Polar metabolites in human iPSC-derived forebrain excitatory neurons (HILIC, positive ion mode)

Human induced pluripotent stem cells from a male were turned into neural progenitors through embryoid bodies and neural rosettes. The progenitors were then matured for four weeks into forebrain excitatory neurons. These cells come from a CRISPR-edited line that is isogenic to a fragile X syndrome line and serves as its control. Cell pellets were extracted in cold methanol and measured by HILIC mass spectrometry in positive ion mode.

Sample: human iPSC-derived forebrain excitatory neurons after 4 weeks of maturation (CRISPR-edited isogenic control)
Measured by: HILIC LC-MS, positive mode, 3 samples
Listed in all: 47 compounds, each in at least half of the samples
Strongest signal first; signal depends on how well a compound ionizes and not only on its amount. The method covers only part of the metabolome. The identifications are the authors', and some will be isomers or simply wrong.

Creatine; Phosphocholine; Phenylalanine; Glutamine; Guanidoacetic acid; CAR 2:0; Aminoisobutyric acid or 3-Aminoisobutanoic acid; Alanine or beta-Alanine or D-Alanine; 1-Methylnicotinamide; 2-Aminoadipic acid; Betaine; Hypoxanthine; Phosphoethanolamine; Glutathione; Creatinine; Hypotaurine.
4-Guanidinobutanoic acid; Cystathionine; NAD+; 3-Dehydroxycarnitine; Ornithine; Dimethylarginine; Cytosine; Glycine; CDP-choline; Adenine; N6,N6,N6-Trimethyllysine; Pyridoxal; Taurine; Kynurenine; Dihydrouracil; CAR DC5:0.
S-Adenosylmethionine; N-Acetylneuraminic acid; Argininosuccinic acid; Acetylcholine; N-Acetylserotonin; S-Adenosylhomocysteine; Cysteinylglycine; N2-Acetyllysine; N-Acetylgalactosamine; NADP+; Ophthalmic acid; Galactosamine or Mannosamine; Acetyl-CoA; Homocysteine thiolactone; N-Acetylasparagine.

Creatine and phosphocholine lead the list, and the creatine precursor guanidinoacetic acid and its breakdown product creatinine are also detected. The three replicates are cultures from a single cell line.